# Homo sapiens HACL1 (2-hydroxyacyl-CoA lyase 1) (entries 1 to 250 of 500)

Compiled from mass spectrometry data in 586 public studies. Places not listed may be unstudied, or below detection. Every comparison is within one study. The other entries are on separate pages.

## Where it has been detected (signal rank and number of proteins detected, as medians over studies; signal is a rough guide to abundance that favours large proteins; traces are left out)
  BT12 cells	#280 of 2400 (1 study)
  visceral adipose tissue	#380 of 2300 (1 study)
  jejunal enterocytes	#810 of 6200 (1 study)
  myotubes	#720 of 4800 (1 study)
  testis	#860 of 5700 (1 study)
  liver spheroids	#730 of 3700 (2 studies, 580 to 870)
  primary hepatocytes	#860 of 4900 (3 studies, 690 to 1200)
  Huh7 cells (Homo sapiens with MERS coronavirus)	#1200 of 6900 (1 study)
  induced hepatocytes	#1200 of 5900 (1 study)
  Flp-In T-REx 293 cells	#1400 of 8300 (1 study)
  jejunal mucosa	#1300 of 6400 (1 study)
  proximal tubular epithelial cells	#1300 of 6400 (1 study)
  small intestine epithelium	#520 of 890 (1 study)
  ovarian clear cell carcinoma cells	#1400 of 6100 (1 study)
  embryoid bodies	#1600 of 7200 (1 study)
  SK-MEL-28 cells	#2000 of 11000 (1 study)
  1411H cells	#880 of 2100 (1 study)
  NUGC-4 cells	#930 of 2300 (1 study)
  cultured adipocytes	#1500 of 6000 (1 study)
  liver	#1400 of 4700 (19 studies, middle half 1100 to 1500)
  HEK293T cells (Homo sapiens with Severe acute respiratory syndrome coronavirus 2)	#1400 of 5200 (1 study)
  H4 neuroglioma cells	#1200 of 3500 (1 study)
  SK-BR-3 cells	#1500 of 5600 (1 study)
  Flp-In 293 cells	#1800 of 7700 (1 study)
  Huh7 cells (Homo sapiens with SARS coronavirus)	#1700 of 6500 (1 study)
  sperm	#1400 of 4500 (6 studies, 410 to 1600)
  Huh7 cells (Homo sapiens with Severe acute respiratory syndrome coronavirus 2)	#1800 of 7600 (1 study)
  hepatocyte spheroids	#1200 of 3200 (3 studies, 880 to 1300)
  JJN-3 cells	#1900 of 8400 (1 study)
  SiHa cells (Homo sapiens with Human papillomavirus type 16)	#1300 of 3900 (1 study)
  hepatocytes	#1300 of 3500 (7 studies, 840 to 1500)
  embryonic stem cells	#1900 of 7100 (6 studies, 1400 to 2800)
  MelJuSo cells	#1600 of 5000 (2 studies, 1100 to 2100)
  NCI-H929 cells	#2100 of 8500 (1 study)
  bladder cancer cell lines	#1600 of 4900 (1 study)
  QBI-293 cells	#2000 of 7000 (1 study)
  skeletal muscle fibers	#1400 of 3200 (1 study)
  OCI-Ly1 cells	#2200 of 7900 (1 study)
  stem cell-derived cerebral organoids	#1800 of 5600 (1 study)
  HCT-15 cells	#1800 of 5400 (1 study)
  MD55A3 cells	#2200 of 7700 (1 study)
  induced pluripotent stem cells	#2200 of 7500 (16 studies, middle half 1700 to 2700)
  OPM-2 cells	#2300 of 8100 (1 study)
  EA.hy926 cells	#2300 of 7900 (2 studies, 1900 to 2600)
  retinal pigment epithelium	#2200 of 7100 (1 study)
  KM12L4a cells	#2000 of 5600 (1 study)
  T-REx-293 cells	#2200 of 7100 (2 studies, 2000 to 2400)
  iPSC-derived cardiac cells	#2200 of 6800 (1 study)
  choroid plexus organoids	#2100 of 6300 (1 study)
  MDA-MB-435 cells	#1200 of 2000 (1 study)
  mammary xenograft tumor (Homo sapiens with Mus musculus)	#2400 of 8100 (1 study)
  KMS-34 cells	#1900 of 4700 (1 study)
  H9 embryonic stem cells	#1800 of 4600 (1 study)
  HEK293 Flp-In cells	#2500 of 8400 (1 study)
  BT40 cells	#1900 of 4600 (1 study)
  A549 cells (Homo sapiens with Influenza A virus)	#2600 of 8800 (2 studies, 1900 to 3200)
  BLM cells	#2400 of 7700 (1 study)
  prostate tumor orthograft (Homo sapiens with Mus musculus)	#1500 of 3000 (1 study)
  293T cells (Homo sapiens with Severe acute respiratory syndrome coronavirus 2)	#2400 of 7600 (1 study)
  HMy2.C1R cells	#2500 of 7700 (1 study)
  cholangiocytes	#2500 of 7500 (1 study)
  HLE-B3 cells	#1900 of 4600 (1 study)
  HL-60 cells	#2200 of 5800 (2 studies, 2000 to 2400)
  Huh7 cells	#2400 of 7400 (9 studies, middle half 1700 to 2800)
  cervical squamous cell carcinoma cells	#2300 of 6300 (1 study)
  coronary artery smooth muscle cells	#1800 of 4000 (1 study)
  HepaRG cells	#1400 of 2300 (2 studies, 1200 to 1500)
  MOLM-13 cells	#2500 of 7600 (2 studies, 2300 to 2800)
  adipocytes	#1800 of 3700 (2 studies, 1700 to 1900)
  KM12SM cells	#2400 of 6700 (1 study)
  renal proximal tubular epithelial cells (Homo sapiens with BK polyomavirus)	#2600 of 7500 (1 study)
  placenta barrier model	#2500 of 7000 (1 study)
  MDA-MB-231-LM2 cells	#2200 of 5600 (1 study)
  renal proximal tubular epithelial cells	#2600 of 7500 (1 study)
  SW1463 cells	#2800 of 8600 (1 study)
  Huh-7 Lunet cells	#1600 of 2700 (1 study)
  TEX cells	#2500 of 6800 (1 study)
  LP-1 cells	#2700 of 8100 (1 study)
  HEK293 cells	#2500 of 6800 (37 studies, middle half 2000 to 2900)
  293T cells	#2200 of 5400 (2 studies, 2000 to 2400)
  HEK293T cells	#2400 of 6200 (31 studies, middle half 2000 to 2800)
  D283 Med cells	#3000 of 9600 (1 study)
  BT-20 cells	#2700 of 8100 (1 study)
  kidney cortex	#2100 of 4600 (2 studies, 1800 to 2300)
  HT-1080 cells	#2800 of 8200 (3 studies, 640 to 3200)
  NCI-H1975 cells	#2700 of 7900 (1 study)
  U1 cells (Homo sapiens with Human immunodeficiency virus 1)	#2500 of 6400 (1 study)
  epithelial cells	#1700 of 2900 (1 study)
  KM12 cells	#2300 of 5500 (2 studies, 1400 to 3200)
  iPSC-derived retinal pigment epithelium	#2700 of 7600 (1 study)
  A549 cells (Homo sapiens with Simian adenovirus Y25 with Severe acute respiratory syndrome coronavirus 2)	#2500 of 6400 (1 study)
  SCaBER cells	#2300 of 5400 (1 study)
  cultured cancer cells	#2900 of 8300 (1 study)
  cardiac organoids	#1900 of 3700 (1 study)
  osteoblasts	#2700 of 7100 (1 study)
  HPAC cells	#2500 of 6100 (1 study)
  SK-N-BE(2) cells	#2700 of 7600 (1 study)
  umbilical vein endothelial cells	#2400 of 5900 (2 studies, 2300 to 2600)
  foreskin fibroblasts	#2700 of 7200 (1 study)
  pancreatic cancer cells	#2400 of 5900 (2 studies, 1800 to 3000)
  RD cells	#2800 of 7700 (2 studies, 2700 to 2900)
  subcutaneous adipose tissue	#2000 of 3900 (2 studies, 180 to 3800)
  iPSC-derived cardiomyocytes	#3000 of 8600 (2 studies, 2000 to 4000)
  A375 cells	#2600 of 6200 (10 studies, middle half 2100 to 2600)
  LN-229 cells	#1700 of 2900 (1 study)
  RC-K8 cells	#2900 of 7800 (1 study)
  Panc 10.05 cells	#2400 of 5500 (1 study)
  Hs 578T cells	#2500 of 5600 (2 studies, 2000 to 3000)
  hepatic stellate cells	#2600 of 6400 (1 study)
  H460 cells	#2700 of 6500 (1 study)
  RKO cells	#2700 of 6500 (6 studies, 1800 to 3400)
  JHOC-5 cells	#2700 of 6900 (2 studies, 2500 to 2900)
  pericytes	#2700 of 6500 (1 study)
  mammary epithelial and breast cancer cell lines	#2200 of 4300 (1 study)
  MIA PaCa-2 cells	#2700 of 6800 (5 studies, 1600 to 3900)
  PC-3 cells	#2800 of 6900 (7 studies, 1700 to 3200)
  HBLAK cells	#1600 of 2400 (1 study)
  NCI-H1568 cells	#2800 of 7200 (1 study)
  skeletal muscle myotubes	#2000 of 3600 (1 study)
  SNU-C5 cells (Homo sapiens with Escherichia coli)	#3200 of 9100 (1 study)
  iPS cells	#2200 of 4300 (3 studies, 2100 to 2600)
  LNCaP cells	#2600 of 6000 (7 studies, 850 to 3300)
  VCaP cells	#2700 of 6300 (2 studies, 2500 to 2900)
  Caco-2 cells	#2300 of 4500 (5 studies, 1600 to 3100)
  kidney tubulointerstitium	#2800 of 6800 (1 study)
  bone marrow plasma cells	#2300 of 4400 (2 studies, 1700 to 2800)
  GP2d cells	#2700 of 6200 (1 study)
  blood outgrowth endothelial cells	#3100 of 8300 (1 study)
  intrahepatic cholangiocarcinoma cell lines	#1800 of 2700 (1 study)
  bone marrow stromal stem cells	#2100 of 3700 (1 study)
  SNU-C5 cells	#3100 of 8000 (1 study)
  kidney	#2600 of 5400 (2 studies, 2500 to 2600)
  AsPC-1 cells	#2500 of 5300 (2 studies, 2500 to 2600)
  PEO1 cells	#2800 of 6300 (1 study)
  C-28/I2 cells	#2200 of 3800 (1 study)
  AML cells	#2700 of 6000 (3 studies, 1900 to 3600)
  A431 cells	#3100 of 8000 (2 studies, 1600 to 4700)
  WM239A cells	#3000 of 7200 (1 study)
  H1299 cells	#3100 of 7500 (2 studies, 2700 to 3400)
  U-87 MG cells	#3100 of 7900 (2 studies, 2400 to 3900)
  CHME3 cells	#2200 of 3800 (1 study)
  SUM159PT cells	#2800 of 6400 (3 studies, 2500 to 3300)
  giant cell tumor of bone cells	#3000 of 7000 (1 study)
  Ishikawa cells	#3000 of 6800 (1 study)
  mesenchymal stem cells	#3000 of 6900 (2 studies, 2000 to 4000)
  DLD-1 cells	#2900 of 6600 (5 studies, 1600 to 4300)
  U937 cells	#2800 of 6100 (4 studies, 2800 to 3600)
  diffuse intrinsic pontine glioma cells	#2300 of 4100 (1 study)
  K029A cells	#2900 of 6600 (1 study)
  22Rv1 cells	#2600 of 5200 (7 studies, 1700 to 3900)
  KG-1 cells	#2800 of 6000 (1 study)
  A549 cells	#3100 of 7300 (18 studies, middle half 2800 to 3300)
  1321N1 cells	#3800 of 11000 (1 study)
  metastatic pancreatic ductal adenocarcinoma tumor	#3000 of 7000 (1 study)
  luminal progenitor cells	#2800 of 5800 (1 study)
  prostate cancer organoids	#3100 of 7100 (1 study)
  K562 cells	#3100 of 7100 (13 studies, middle half 2800 to 3800)
  ML-2 cells	#2800 of 5800 (1 study)
  osteosarcoma cells	#3100 of 7100 (1 study)
  MCF-7 cells	#3100 of 6900 (14 studies, middle half 2600 to 3900)
  T-ALL cells	#3200 of 7500 (1 study)
  IMR-90 cells	#3200 of 7500 (1 study)
  LM2 cells	#3200 of 7400 (1 study)
  cerebral organoids	#2900 of 6100 (5 studies, 1800 to 4700)
  Ramos cells	#3000 of 6600 (3 studies, 2100 to 3900)
  HepG2 cells	#3200 of 7200 (15 studies, middle half 2300 to 3800)
  bone marrow mesenchymal stem cells	#3100 of 7100 (1 study)
  Hep3B2.1-7 cells	#3000 of 6600 (1 study)
  OVCAR-3 cells	#3500 of 8700 (2 studies, 3000 to 4000)
  hepatocyte-like cells	#2100 of 3300 (1 study)
  pericytes (Homo sapiens with Severe acute respiratory syndrome coronavirus 2)	#3000 of 6500 (1 study)
  HT-29 cells	#3400 of 8300 (4 studies, 2700 to 4800)
  N/TERT-1 keratinocytes	#3100 of 6900 (1 study)
  KM12C cells	#3100 of 6800 (1 study)
  liver endothelial cells	#3500 of 8400 (1 study)
  breast tumor	#2600 of 4600 (1 study)
  urothelial cells	#3300 of 7500 (1 study)
  OV231 cells	#3200 of 7200 (1 study)
  143B cells	#2600 of 4500 (1 study)
  CD4+ T cells	#3400 of 7700 (2 studies, 2400 to 4400)
  aortic endothelial cells	#3600 of 8600 (1 study)
  Calu-3 cells (Homo sapiens with Severe acute respiratory syndrome coronavirus 2)	#3300 of 7500 (2 studies, 2900 to 3800)
  Kasumi-1 cells	#2600 of 4500 (3 studies, 2300 to 2800)
  MV4-11 cells	#3200 of 7000 (4 studies, 2500 to 3800)
  1BR3-hTERT cells	#3300 of 7400 (1 study)
  limbal epithelial stem cells	#2500 of 4100 (1 study)
  LS1034 cells	#3400 of 7900 (1 study)
  THP-1 macrophages (Homo sapiens with Vaccinia virus)	#3300 of 7200 (1 study)
  Expi293F cells	#2300 of 3400 (1 study)
  pancreatic duct-like organoids	#2800 of 5000 (2 studies, 2500 to 3000)
  HEK293A cells	#2600 of 4400 (1 study)
  endothelial colony forming cells	#3600 of 8300 (1 study)
  urothelial cells (Homo sapiens with BK polyomavirus)	#3400 of 7500 (1 study)
  OKF6/TERT1 cells	#2500 of 4100 (1 study)
  pericytes (Homo sapiens with Human immunodeficiency virus 1 with Severe acute respiratory syndrome coronavirus 2)	#3200 of 6500 (1 study)
  dermal fibroblasts	#3400 of 7200 (2 studies, 2200 to 4600)
  2-cell embryo	#3100 of 6100 (1 study)
  pluripotent stem cells	#3000 of 5600 (1 study)
  iPSC-derived endothelial cells	#3300 of 6700 (1 study)
  HAP1 cells	#3400 of 7000 (10 studies, middle half 2900 to 4000)
  glioma stem cells	#3400 of 7000 (3 studies, 1600 to 5600)
  patient-derived tumoroids	#3300 of 6600 (1 study)
  SNU-423 cells	#3300 of 6600 (1 study)
  HaCaT cells (Homo sapiens with Human alphaherpesvirus 1)	#3100 of 5800 (1 study)
  cardiac endothelial cells	#3700 of 8400 (1 study)
  gastric cancer cell lines	#3500 of 7500 (1 study)
  enteroids	#3200 of 6300 (1 study)
  lung endothelial cells	#3800 of 8500 (1 study)
  colorectal cancer organoids	#3200 of 6300 (2 studies, 2800 to 3700)
  iPSC-derived cardiomyocyte differentiation culture	#2700 of 4400 (1 study)
  glioblastoma cells	#3800 of 8700 (2 studies, 3600 to 4000)
  astrocytes	#3100 of 5600 (1 study)
  T47D cells	#3100 of 5600 (1 study)
  RH36 cells	#2700 of 4300 (1 study)
  iPSC-derived microglia	#3400 of 6700 (2 studies, 2500 to 4200)
  iPSC-derived astrocytes	#3400 of 6800 (4 studies, 2200 to 4500)
  LS180 cells	#4300 of 11000 (1 study)
  keratinocytes	#2900 of 4900 (1 study)
  pancreatic stellate cells	#2700 of 4200 (1 study)
  kidney endothelial cells	#3800 of 8500 (1 study)
  HUVEC-CS cells	#3200 of 5900 (1 study)
  prostate cancer cells	#4100 of 9600 (1 study)
  germinal vesicle oocytes	#3200 of 6000 (1 study)
  ARPE-19 cells	#3400 of 6600 (2 studies, 3100 to 3700)
  liver metastasis	#3500 of 7000 (1 study)
  HUVEC	#3900 of 8500 (3 studies, 3100 to 4100)
  A549-hACE2 cells (Homo sapiens with Severe acute respiratory syndrome coronavirus 2)	#3400 of 6700 (1 study)
  THP-1 cells	#3300 of 6100 (5 studies, 1800 to 4700)
  naive pluripotent stem cells	#2800 of 4300 (1 study)
  Huh7 xenograft tumor (Homo sapiens with Mus musculus)	#2800 of 4400 (1 study)
  cultured breast cell line	#3500 of 6900 (1 study)
  ME-1 cells	#3200 of 5800 (1 study)
  SET-2 cells	#3300 of 5900 (1 study)
  valve interstitial cells	#3700 of 7600 (1 study)
  trophectoderm-like cells	#3900 of 8600 (1 study)
  A2780 cells	#3700 of 7600 (2 studies, 2700 to 4700)
  A549-hACE2 cells	#3500 of 6700 (1 study)
  A375R cells	#3200 of 5600 (1 study)
  induced neurons	#3700 of 7600 (3 studies, 2200 to 5200)
  astrocytes (Homo sapiens with Severe acute respiratory syndrome coronavirus 2)	#3200 of 5600 (1 study)
  kidney tubules	#3000 of 5000 (1 study)
  astrocytes (Homo sapiens with Human immunodeficiency virus 1 with Severe acute respiratory syndrome coronavirus 2)	#3200 of 5600 (1 study)
  lymphoma cell lines	#4100 of 9100 (1 study)
  PLB-985 cells	#3300 of 5900 (1 study)
  MCF7 and T47D cells	#3700 of 7400 (1 study)
  LS174T cells	#3300 of 6000 (1 study)
  aortic smooth muscle cells	#3100 of 5300 (1 study)
  MM6 cells	#3300 of 5900 (1 study)
  occipital artery	#2800 of 4200 (1 study)
  Caco-2 cells (Homo sapiens with Severe acute respiratory syndrome coronavirus 2)	#3000 of 4900 (1 study)